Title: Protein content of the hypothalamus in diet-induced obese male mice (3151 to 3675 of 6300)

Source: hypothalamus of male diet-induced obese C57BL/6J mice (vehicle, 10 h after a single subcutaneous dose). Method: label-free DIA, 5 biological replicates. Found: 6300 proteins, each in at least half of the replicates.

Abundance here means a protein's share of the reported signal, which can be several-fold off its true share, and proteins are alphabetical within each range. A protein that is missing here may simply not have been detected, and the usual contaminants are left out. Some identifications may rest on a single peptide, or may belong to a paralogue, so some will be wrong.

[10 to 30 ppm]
Gene name	Name
2010300C02Rik	Protein 2010300C02Rik
2310061I04Rik	Isoform of B8JJ69, MCG141136, isoform CRA_a
2410002F23Rik	Isoform of Q3TE80, Protein 2410002F23Rik
Abcb1a	ATP-dependent translocase ABCB1
Abcd3	ATP-binding cassette sub-family D member 3
Abcf1	ATP-binding cassette sub-family F member 1
Abcf2	ATP-binding cassette sub-family F member 2
Abcf3	ATP-binding cassette sub-family F member 3
Abhd17a	Alpha/beta hydrolase domain-containing protein 17A
Abhd3	Phospholipase ABHD3
Abhd4	(Lyso)-N-acylphosphatidylethanolamine lipase
Abl2	Tyrosine-protein kinase ABL2
Acbd5	Acyl-CoA-binding domain-containing protein 5
Actl6b	Actin-like protein 6B
Adgrb1	Adhesion G protein-coupled receptor B1
Adrm1	Proteasomal ubiquitin receptor ADRM1
Agfg2	Arf-GAP domain and FG repeat-containing protein 2
Agpat4	1-acyl-sn-glycerol-3-phosphate acyltransferase delta
Ahnak	Protein Ahnak
Aifm3	Apoptosis-inducing factor 3
Akap10	A-kinase anchor protein 10, mitochondrial
Akr1e2	1,5-anhydro-D-fructose reductase
Alg11	GDP-Man:Man(3)GlcNAc(2)-PP-Dol alpha-1,2-mannosyltransferase
Alpl	Alkaline phosphatase, tissue-nonspecific isozyme
Ampd3	AMP deaminase 3
Anapc2	Anaphase-promoting complex subunit 2
Ano8	Anoctamin-8
Anp32e	Acidic leucine-rich nuclear phosphoprotein 32 family member E
Ap3b1	AP-3 complex subunit beta-1
Apbb1	Amyloid beta precursor protein binding family B member 1
Appl2	DCC-interacting protein 13-beta
Arhgap21	Rho GTPase-activating protein 21
Arhgap5	Rho GTPase-activating protein 5
Arhgef11	Isoform of Q68FM7, Protein Arhgef11
Arhgef6	Rho guanine nucleotide exchange factor 6
Arl5a	ADP-ribosylation factor-like protein 5A
Aspscr1	Tether containing UBX domain for GLUT4
Atg9a	Autophagy-related protein 9A
Atxn2	Ataxin-2
Bad	Bcl2-associated agonist of cell death
Bag5	BAG family molecular chaperone regulator 5
Bbln	Bublin coiled-coil protein
Bcas2	Pre-mRNA-splicing factor SPF27
Bcat2	Branched-chain-amino-acid aminotransferase, mitochondrial
Bnip3l	BCL2/adenovirus E1B 19 kDa protein-interacting protein 3-like
Borcs5	BLOC-1-related complex subunit 5
Borcs6	BLOC-1-related complex subunit 6
Bsdc1	BSD domain-containing protein 1
Bzw1	eIF5-mimic protein 2
C4b	Complement C4-B
Ca10	Carbonic anhydrase-related protein 10
Calu	Isoform of O35887, Calumenin
Capn1	Calpain-1 catalytic subunit
Casp8ap2	CASP8-associated protein 2
Cc2d1b	Coiled-coil and C2 domain-containing protein 1B
Ccar1	Cell division cycle and apoptosis regulator protein 1
Ccdc184	Coiled-coil domain-containing protein 184
Ccdc51	Mitochondrial potassium channel
Cdc23	Cell division cycle protein 23 homolog
Cdc42se2	CDC42 small effector protein 2
Cdh4	Cadherin-4
Cdk14	Cyclin-dependent kinase 14
Cfap36	Cilia- and flagella-associated protein 36
Cfb	Complement factor B
Chchd2	Coiled-coil-helix-coiled-coil-helix domain-containing protein 2
Chmp6	Charged multivesicular body protein 6
Chrm4	Muscarinic acetylcholine receptor M4
Cirbp	Cold-inducible RNA-binding protein
Ckm	Creatine kinase M-type
Clcn3	H(+)/Cl(-) exchange transporter 3
Clcnka	Chloride channel protein ClC-Ka
Clpb	Mitochondrial disaggregase
Clvs2	Clavesin-2
Cmip	C-Maf-inducing protein
Cmtr1	Cap-specific mRNA (nucleoside-2'-O-)-methyltransferase 1
Cnot2	CCR4-NOT transcription complex subunit 2
Cnpy3	Protein canopy homolog 3
Cntn4	Contactin-4
Cntnap5c	Contactin-associated protein like 5-3
Cog7	Conserved oligomeric Golgi complex subunit 7
Col18a1	Collagen alpha-1(XVIII) chain
Commd10	COMM domain-containing protein 10
Commd2	COMM domain-containing protein 2
Commd6	COMM domain-containing protein 6
Cops6	COP9 signalosome complex subunit 6
Coq3	Ubiquinone biosynthesis O-methyltransferase, mitochondrial
Cpeb3	Cytoplasmic polyadenylation element-binding protein 3
Cpne4	Copine-4
Cpne5	Copine-5
Cpox	Oxygen-dependent coproporphyrinogen-III oxidase, mitochondrial
Cpsf7	Cleavage and polyadenylation specificity factor subunit 7
Cr1l	Complement component receptor 1-like protein
Crh	Corticoliberin
Cryl1	Lambda-crystallin homolog
Cryzl1	Quinone oxidoreductase-like protein 1
Csdc2	Cold shock domain-containing protein C2
Csk	Tyrosine-protein kinase CSK
Csnk1a1	Casein kinase I isoform alpha
Csnk1g1	Casein kinase I isoform gamma-1
Ctif	CBP80/20-dependent translation initiation factor
Cul4b	Cullin-4B
Cybc1	Cytochrome b-245 chaperone 1
Cyp2j9	Cytochrome P450 CYP2J9
Cyp4x1	Cytochrome P450 4X1
Cyth2	Cytohesin-2
Dazap1	DAZ-associated protein 1
Dbh	Dopamine beta-hydroxylase
Dcn	Decorin
Dcun1d1	DCN1-like protein 1
Ddah2	Putative hydrolase DDAH2
Ddx23	MCG18410, isoform CRA_a
Dgkg	Diacylglycerol kinase gamma
Dhodh	Dihydroorotate dehydrogenase (quinone), mitochondrial
Dhrs7b	Dehydrogenase/reductase SDR family member 7B
Dmac1	Distal membrane-arm assembly complex protein 1
Dnajc10	DnaJ homolog subfamily C member 10
Dnajc13	Protein Dnajc13
Dnajc30	DnaJ homolog subfamily C member 30, mitochondrial
Dock10	Dedicator of cytokinesis protein 10
Dock3	Isoform of Q8CIQ7, Dedicator of cytokinesis protein 3
Dock9	Dedicator of cytokinesis protein 9
Dpm1	Dolichol-phosphate mannosyltransferase subunit 1
Dpm3	Dolichol-phosphate mannosyltransferase subunit 3
Dpp8	Dipeptidyl peptidase 8
Dtx3	Probable E3 ubiquitin-protein ligase DTX3
Dut	Deoxyuridine 5'-triphosphate nucleotidohydrolase
Dynlt3	Dynein light chain Tctex-type 3
Dyrk1a	Dual specificity tyrosine-phosphorylation-regulated kinase 1A
Ech1	Delta(3,5)-Delta(2,4)-dienoyl-CoA isomerase, mitochondrial
Eef1e1	Eukaryotic translation elongation factor 1 epsilon-1
Efr3a	Protein EFR3 homolog A
Ehbp1	EH domain-binding protein 1
Eif3j1/Eif3j2	Eukaryotic translation initiation factor 3 subunit J-A
Eif4a1	Eukaryotic initiation factor 4A-I
Eif4a3	Eukaryotic initiation factor 4A-III
Elovl5	Very long chain fatty acid elongase 5
Elp4	Elongator complex protein 4
Emc2	ER membrane protein complex subunit 2
Emc6	ER membrane protein complex subunit 6
Endog	Endonuclease G, mitochondrial
Eny2	Transcription and mRNA export factor ENY2
Epb42	Protein 4.2
Ephb2	Ephrin type-B receptor 2
Esyt1	Extended synaptotagmin-1
Esyt2	Extended synaptotagmin-2
Etnppl	Ethanolamine-phosphate phospho-lyase
Evi5l	Protein Evi5l
Evl	Ena/VASP-like protein
F2	Prothrombin
Faim2	Protein lifeguard 2
Fam114a2	Protein FAM114A2
Fam131b	Protein FAM131B
Fam177a1	Protein FAM177A1
Fam20b	Glycosaminoglycan xylosylkinase
Fam234b	Protein FAM234B
Fam3c	Protein FAM3C
Fam91a1	Protein FAM91A1
Fbll1	RNA 2'-O-methyltransferase FBLL1
Fbxo22	F-box only protein 22
Fbxo3	F-box only protein 3
Fer	Tyrosine-protein kinase Fer
Fgfr1op2	FGFR1 oncogene partner 2 homolog
Fibp	Acidic fibroblast growth factor intracellular-binding protein
Flad1	FAD synthase
Fnbp1l	Formin-binding protein 1-like
Frrs1l	DOMON domain-containing protein FRRS1L
Frs3	Fibroblast growth factor receptor substrate 3
Fsd1l	FSD1-like protein
Fto	Alpha-ketoglutarate-dependent dioxygenase FTO
Fuom	Fucose mutarotase
Fxr1	RNA-binding protein FXR1
Gab1	GRB2-associated-binding protein 1
Gabra5	Gamma-aminobutyric acid receptor subunit alpha-5
Galk2	N-acetylgalactosamine kinase
Gatm	Glycine amidinotransferase, mitochondrial
Gba1	Lysosomal acid glucosylceramidase
Gba2	Non-lysosomal glucosylceramidase
Gcdh	Glutaryl-CoA dehydrogenase, mitochondrial
Gfod1	Glucose-fructose oxidoreductase domain-containing protein 1
Gfpt1	Glutamine--fructose-6-phosphate aminotransferase [isomerizing] 1
Gga1	ADP-ribosylation factor-binding protein GGA1
Ggct	Gamma-glutamylcyclotransferase
Ghrh	Somatoliberin
Gipc1	PDZ domain-containing protein GIPC1
Gm15800	Isoform of E9Q2E4, Protein Gm15800
Gmppa	Mannose-1-phosphate guanylyltransferase regulatory subunit alpha
Gmpr2	GMP reductase 2
Golga4	Golgin subfamily A member 4
Gpt	Alanine aminotransferase 1
Grb2	Growth factor receptor-bound protein 2
Grin2b	Glutamate receptor ionotropic, NMDA 2B
Grm1	Metabotropic glutamate receptor 1
Grm7	Metabotropic glutamate receptor 7
Grn	Progranulin
Grp	Gastrin-releasing peptide
Gsdme	Gasdermin-E
Gskip	GSK3B-interacting protein
Gstm7	Glutathione S-transferase Mu 7
Gstt1	Glutathione S-transferase theta-1
Gstt3	Glutathione S-transferase theta-3
Gtf2i	General transcription factor II-I
Gtpbp1	GTP-binding protein 1
Gusb	Beta-glucuronidase
Gys1	Glycogen [starch] synthase, muscle
H2-Q10	H-2 class I histocompatibility antigen, Q10 alpha chain
Hacl1	2-hydroxyacyl-CoA lyase 1
Hapln3	Hyaluronan and proteoglycan link protein 3
Hbb-bh1	Hemoglobin subunit beta-H1
Hdac2	Histone deacetylase 2
Hectd1	Isoform of Q69ZR2, E3 ubiquitin-protein ligase HECTD1
Heph	Hephaestin
Herc4	Probable E3 ubiquitin-protein ligase HERC4
Hikeshi	Protein Hikeshi
Hlcs	Biotin--protein ligase
Hmgcs1	Hydroxymethylglutaryl-CoA synthase, cytoplasmic
Hmgcs2	Hydroxymethylglutaryl-CoA synthase, mitochondrial
Hnmt	Histamine N-methyltransferase
Hnrnph2	Heterogeneous nuclear ribonucleoprotein H2
Hscb	Iron-sulfur cluster co-chaperone protein HscB
Hspa12b	Heat shock 70 kDa protein 12B
Htra1	Serine protease HTRA1
Iba57	Iron-sulfur cluster assembly factor IBA57, mitochondrial
Igfbp5	Insulin-like growth factor-binding protein 5
Ighg2b	Immunoglobulin heavy constant gamma 2B
Ik	Protein Red
Inpp5f	Phosphatidylinositide phosphatase SAC2
Iqgap1	Ras GTPase-activating-like protein IQGAP1
Irgm1	Immunity-related GTPase family M protein 1
Isca1	Iron-sulfur cluster assembly 1 homolog, mitochondrial
Itgb2	Integrin beta-2
Itgb8	Integrin beta-8
Itsn2	Intersectin-2
Jakmip3	Janus kinase and microtubule-interacting protein 3
Jchain	Immunoglobulin J chain
Jph4	Junctophilin-4
Jpt1	Jupiter microtubule associated homolog 1
Katnal1	Katanin p60 ATPase-containing subunit A-like 1
Kbtbd2	Kelch repeat and BTB domain-containing protein 2
Kctd8	BTB/POZ domain-containing protein KCTD8
Kif3c	Kinesin-like protein KIF3C
Kndc1	Kinase non-catalytic C-lobe domain-containing protein 1
Ksr1	Kinase suppressor of Ras 1
Lama1	Laminin subunit alpha-1
Lama4	Laminin subunit alpha-4
Larp6	La-related protein 6
Lars2	Probable leucine--tRNA ligase, mitochondrial
Lgi2	Leucine-rich repeat LGI family member 2
Lhfpl4	LHFPL tetraspan subfamily member 4 protein
Lims1	LIM and senescent cell antigen-like-containing domain protein 1
Lmbrd2	G-protein coupled receptor-associated protein LMBRD2
Lmtk3	Serine/threonine-protein kinase LMTK3
Lrch1	Leucine-rich repeat and calponin homology domain-containing protein 1
Lrfn4	Leucine-rich repeat and fibronectin type-III domain-containing protein 4
Lrp1b	Low-density lipoprotein receptor-related protein 1B
Lrrc40	Leucine-rich repeat-containing protein 40
Lrsam1	E3 ubiquitin-protein ligase LRSAM1
Lsm4	U6 snRNA-associated Sm-like protein LSm4
Ltn1	E3 ubiquitin-protein ligase listerin
Luc7l	Putative RNA-binding protein Luc7-like 1
Luc7l2	Putative RNA-binding protein Luc7-like 2
Luzp1	Leucine zipper protein 1
Lztfl1	Leucine zipper transcription factor-like protein 1
Macf1	Isoform of Q9QXZ0, Microtubule-actin cross-linking factor 1
Magoh/Magohb	Protein mago nashi homolog
Mapda	N6-Methyl-AMP deaminase
Mapk8ip3	C-Jun-amino-terminal kinase-interacting protein 3
Mast1	Microtubule-associated serine/threonine-protein kinase 1
Mbl2	Mannose-binding protein C
Mcam	Cell surface glycoprotein MUC18
Mettl26	Methyltransferase-like 26
Mgrn1	E3 ubiquitin-protein ligase MGRN1
Mia3	Transport and Golgi organization protein 1 homolog
Mical1	[F-actin]-monooxygenase MICAL1
Mindy2	Ubiquitin carboxyl-terminal hydrolase MINDY-2
Mkrn2	E3 ubiquitin-protein ligase makorin-2
Mlst8	Target of rapamycin complex subunit LST8
Mms19	MMS19 nucleotide excision repair protein homolog
Mocs3	Adenylyltransferase and sulfurtransferase MOCS3
Mon2	Protein MON2 homolog
Mpp3	Isoform of O88910, MAGUK p55 subfamily member 3
Mprip	Isoform of P97434, Myosin phosphatase Rho-interacting protein
Mrpl10	Large ribosomal subunit protein uL10m
Mrpl17	Large ribosomal subunit protein bL17m
Mrpl28	Large ribosomal subunit protein bL28m
Mrpl32	Large ribosomal subunit protein bL32m
Mrpl45	Large ribosomal subunit protein mL45
Mrpl58	Large ribosomal subunit protein mL62
Mrps16	Small ribosomal subunit protein bS16m
Mrps2	Small ribosomal subunit protein uS2m
Mrps28	Small ribosomal subunit protein bS1m
Mrtfb	Myocardin-related transcription factor B
Msto1	Protein misato homolog 1
Mtap	S-methyl-5'-thioadenosine phosphorylase
Mtatp6	ATP synthase F(0) complex subunit a
Mvp	Major vault protein
Nans	N-acetylneuraminate-9-phosphate synthase
Nars2	Asparaginyl-tRNA synthetase
Nasp	Nuclear autoantigenic sperm protein
Nat14	Probable N-acetyltransferase 14
Nat8l	N-acetylaspartate synthetase
Nbas	Protein Nbas
Ndufaf2	NADH dehydrogenase [ubiquinone] 1 alpha subcomplex assembly factor 2
Necap2	Adaptin ear-binding coat-associated protein 2
Nek7	Serine/threonine-protein kinase Nek7
Nenf	Neudesin
Nhlrc2	NHL repeat-containing protein 2
Nova2	RNA-binding protein Nova-2
Nqo1	NAD(P)H dehydrogenase [quinone] 1
Nrdc	Nardilysin
Nt5c3a	Cytosolic 5'-nucleotidase 3A
Ntaq1	Protein N-terminal glutamine amidohydrolase
Ntrk3	NT-3 growth factor receptor
Nudt16l1	Tudor-interacting repair regulator protein
Nup58	Nucleoporin p58/p45
Nup98	Nuclear pore complex protein Nup98-Nup96
Olfm1	Noelin
Osbpl8	Oxysterol-binding protein-related protein 8
Otud6b	Deubiquitinase OTUD6B
Oxa1l	Mitochondrial inner membrane protein OXA1L
Oxsm	3-oxoacyl-[acyl-carrier-protein] synthase, mitochondrial
P2rx7	P2X purinoceptor 7
Pak5	Serine/threonine-protein kinase PAK 5
Pals1	Protein PALS1
Paox	Peroxisomal N(1)-acetyl-spermine/spermidine oxidase
Papss1	Bifunctional 3'-phosphoadenosine 5'-phosphosulfate synthase 1
Pbdc1	Protein PBDC1
Pdcd4	Programmed cell death protein 4
Pex5	Peroxisomal targeting signal 1 receptor
Pfkfb2	6-phosphofructo-2-kinase/fructose-2,6-bisphosphatase 2
Phf5a	PHD finger-like domain-containing protein 5A
Pigt	GPI-anchor transamidase component PIGT
Pik3r4	Phosphoinositide 3-kinase regulatory subunit 4
Plcb3	1-phosphatidylinositol 4,5-bisphosphate phosphodiesterase beta-3
Plch2	1-phosphatidylinositol 4,5-bisphosphate phosphodiesterase eta-2
Plekhb1	Pleckstrin homology domain-containing family B member 1
Plekhb2	Pleckstrin homology domain-containing family B member 2
Plin4	Perilipin-4
Pmpcb	Mitochondrial-processing peptidase subunit beta
Pnoc	Prepronociceptin
Ppp3cc	Serine/threonine-protein phosphatase 2B catalytic subunit gamma isoform
Prex1	Phosphatidylinositol 3,4,5-trisphosphate-dependent Rac exchanger 1 protein
Prpf31	U4/U6 small nuclear ribonucleoprotein Prp31
Psd2	PH and SEC7 domain-containing protein 2
Psme2	Proteasome activator complex subunit 2
Ptpdc1	Protein tyrosine phosphatase domain-containing protein 1
Ptpmt1	Phosphatidylglycerophosphatase and protein-tyrosine phosphatase 1
Q8C5K5	Uncharacterized protein CXorf38 homolog
Q9D9H8	Mitochondrial protein C2orf69 homolog
Rab22a	Ras-related protein Rab-22A
Rab24	Ras-related protein Rab-24
Ranbp2	E3 SUMO-protein ligase RanBP2
Rap2c	Ras-related protein Rap-2c
Raph1	Protein Raph1
Rasa1	Protein Rasa1
Rasgrp2	RAS guanyl-releasing protein 2
Rbm8a	RNA-binding protein 8A
Rcc1	Regulator of chromosome condensation
Rfk	Riboflavin kinase
Rftn1	Raftlin
Rgs6	Isoform of Q9Z2H2, Regulator of G-protein-signaling 6
Rgs7bp	Regulator of G-protein signaling 7-binding protein
Rhof	Rho-related GTP-binding protein RhoF
Rhog	Rho-related GTP-binding protein RhoG
Rhot2	Mitochondrial Rho GTPase 2
Rilpl1	RILP-like protein 1
Rims3	Regulating synaptic membrane exocytosis protein 3
Rnf11	RING finger protein 11
Rnf31	E3 ubiquitin-protein ligase RNF31
RO60	RNA-binding protein Ro60
Rp2	Protein XRP2
Rplp1	Large ribosomal subunit protein P1
Rprd1b	Regulation of nuclear pre-mRNA domain-containing protein 1B
Rps23	Small ribosomal subunit protein uS12
Rps24	Small ribosomal subunit protein eS24
RtcA	RNA 3'-terminal phosphate cyclase
Rundc3a	RUN domain-containing protein 3A
Rwdd1	RWD domain-containing protein 1
Sart3	Spliceosome associated factor 3, U4/U6 recycling protein
Sash1	SAM and SH3 domain-containing protein 1
Scarb2	Lysosome membrane protein 2
Scfd1	Sec1 family domain-containing protein 1
Scpep1	Retinoid-inducible serine carboxypeptidase
Scrib	Protein scribble homolog
Sec24b	Protein Sec24b
Sec24c	Protein Sec24c
Sema4d	Semaphorin-4D
Sema7a	Semaphorin-7A
Serpinb1b	Leukocyte elastase inhibitor B
Serpinb6	Serpin B6
Serpinc1	Antithrombin-III
Serpinh1	Serpin H1
Sez6l	Seizure 6-like protein
Sf3a1	Splicing factor 3A subunit 1
Sf3a3	Splicing factor 3A subunit 3
Shtn1	Shootin-1
Sipa1l1	Signal-induced proliferation-associated 1-like protein 1
Skic8	Superkiller complex protein 8
Slc20a1	Sodium-dependent phosphate transporter 1
Slc24a2	Sodium/potassium/calcium exchanger 2
Slc25a10	Mitochondrial dicarboxylate carrier
Slc25a24	Mitochondrial adenyl nucleotide antiporter SLC25A24
Slc25a42	Mitochondrial coenzyme A transporter SLC25A42
Slc27a2	Long-chain fatty acid transport protein 2
Slc29a1	Equilibrative nucleoside transporter 1
Slc30a1	Proton-coupled zinc antiporter SLC30A1
Slc30a3	Probable proton-coupled zinc antiporter SLC30A3
Slc35a4	Isoform of Q9D321, Probable UDP-sugar transporter protein SLC35A4
Slc35e1	Solute carrier family 35 member E1
Slc35f1	Solute carrier family 35 member F1
Slc38a3	Sodium-coupled neutral amino acid transporter 3
Slc7a10	Asc-type amino acid transporter 1
Slc7a3	Cationic amino acid transporter 3
Slc7a8	Large neutral amino acids transporter small subunit 2
Slirp	SRA stem-loop-interacting RNA-binding protein, mitochondrial
Smarca5	SWI/SNF-related matrix-associated actin-dependent regulator of chromatin subfamily A member 5
Smc3	Structural maintenance of chromosomes protein 3
Smpd3	Sphingomyelin phosphodiesterase 3
Snap23	Synaptosomal-associated protein 23
Snapin	SNARE-associated protein Snapin
Snrnp40	U5 small nuclear ribonucleoprotein 40 kDa protein
Snrpd1	Small nuclear ribonucleoprotein Sm D1
Snrpg	Small nuclear ribonucleoprotein G
Snx15	Sorting nexin-15
Snx16	Sorting nexin-16
Snx17	Sorting nexin-17
Spart	Spartin
Specc1l	Cytospin-A
Spon1	Spondin-1
Spta1	Spectrin alpha chain, erythrocytic 1
Srp19	Isoform of Q9D7A6, Signal recognition particle 19 kDa protein
Srpk2	SRSF protein kinase 2
Srpra	Signal recognition particle receptor subunit alpha
Ssrp1	FACT complex subunit SSRP1
Stard7	StAR-related lipid transfer protein 7, mitochondrial
Stk25	Serine/threonine-protein kinase 25
Stk26	Serine/threonine-protein kinase 26
Stk38l	Serine/threonine-protein kinase 38-like
Strbp	Spermatid perinuclear RNA-binding protein
Stt3b	Dolichyl-diphosphooligosaccharide--protein glycosyltransferase subunit STT3B
Sugp2	SURP and G-patch domain-containing protein 2
Supt16h	FACT complex subunit SPT16
Syt1	Isoform of P46096, Synaptotagmin-1
Syt12	Synaptotagmin-12
Tab1	TGF-beta-activated kinase 1 and MAP3K7-binding protein 1
Tapt1	Transmembrane anterior posterior transformation protein 1
Tars2	Threonine--tRNA ligase, mitochondrial
Tars3	Threonine--tRNA ligase 2, cytoplasmic
Tatdn1	Deoxyribonuclease TATDN1
Tbc1d13	TBC1 domain family member 13
Tbcc	Tubulin-specific chaperone C
Tcf25	Ribosome quality control complex subunit TCF25
Tdrp	Testis development-related protein
Tenm4	Teneurin-4
Tex2	Testis-expressed protein 2
Tgm2	Protein-glutamine gamma-glutamyltransferase 2
Thumpd3	tRNA (guanine(6)-N(2))-methyltransferase THUMP3
Tkfc	Triokinase/FMN cyclase
Tlcd1	TLC domain-containing protein 1
Tmco1	Calcium load-activated calcium channel
Tmem11	Transmembrane protein 11, mitochondrial
Tmem167a	Protein kish-A
Tmem229a	Transmembrane protein 229A
Tmem263	Transmembrane protein 263
Tmem35a	Novel acetylcholine receptor chaperone
Tmem63b	Mechanosensitive cation channel TMEM63B
Tmem9	Proton-transporting V-type ATPase complex assembly regulator TMEM9
Tmem94	Transmembrane protein 94
Tmsb15l	Protein Tmsb15l
Tnfaip8l3	Tumor necrosis factor alpha-induced protein 8-like protein 3
Tnks1bp1	182 kDa tankyrase-1-binding protein
Tomm40l	Mitochondrial import receptor subunit TOM40B
Tpbg	Trophoblast glycoprotein
Tpd52l1	Tumor protein D53
Tra2b	Transformer-2 protein homolog beta
Trappc12	Trafficking protein particle complex subunit 12
Trappc4	Trafficking protein particle complex subunit 4
Trappc8	Protein Trappc8
Trim46	Tripartite motif-containing protein 46
Trir	Telomerase RNA component interacting RNase
Tsc1	Hamartin
Tspan6	Tetraspanin-6
Tspan9	Tetraspanin-9
Tspyl4	Testis-specific Y-encoded-like protein 4
Uba2	SUMO-activating enzyme subunit 2
Ubac1	Ubiquitin-associated domain-containing protein 1
Ubap2l	Ubiquitin-associated protein 2-like
Ubash3b	Ubiquitin-associated and SH3 domain-containing protein B
Ube2r2	Ubiquitin-conjugating enzyme E2 R2
Ube3c	Ubiquitin-protein ligase E3C
Ube4b	Ubiquitin conjugation factor E4 B
Ublcp1	Ubiquitin-like domain-containing CTD phosphatase 1
Ubqln4	Ubiquilin-4
Ubr1	E3 ubiquitin-protein ligase UBR1
Ubtd2	Ubiquitin domain-containing protein 2
Ubxn7	UBX domain-containing protein 7
Ufl1	E3 UFM1-protein ligase 1
Ufm1	Ubiquitin-fold modifier 1
Unc119	Protein unc-119 homolog A
Usp19	Ubiquitin carboxyl-terminal hydrolase 19
Vamp5	Vesicle-associated membrane protein 5
Vasp	Vasodilator-stimulated phosphoprotein
Vcam1	Vascular cell adhesion protein 1
Vps16	Vacuolar protein sorting-associated protein 16 homolog
Vps53	Vacuolar protein sorting-associated protein 53 homolog
Vps8	Vacuolar protein sorting-associated protein 8 homolog
Vtn	Vitronectin
Wasf3	Actin-binding protein WASF3
Washc5	WASH complex subunit 5
Wbp11	WW domain-binding protein 11
Wdr20	Isoform of Q9D5R2, MCG14935, isoform CRA_a
Xpo5	Exportin-5
Ydjc	Carbohydrate deacetylase
Yif1b	Protein YIF1B
Yme1l1	ATP-dependent zinc metalloprotease YME1L1
Ythdf1	YTH domain-containing family protein 1
Zdbf2	DBF4-type zinc finger-containing protein 2 homolog
Zdhhc20	Palmitoyltransferase ZDHHC20
Zer1	Protein zer-1 homolog
Zfand6	AN1-type zinc finger protein 6
Zfyve1	Zinc finger FYVE domain-containing protein 1
Zpr1	Zinc finger protein ZPR1
Zranb2	Zinc finger Ran-binding domain-containing protein 2
Zyg11b	Protein zyg-11 homolog B
Zyx	Zyxin
Zzef1	Isoform of Q5SSH7, Zinc finger ZZ-type and EF-hand domain-containing protein 1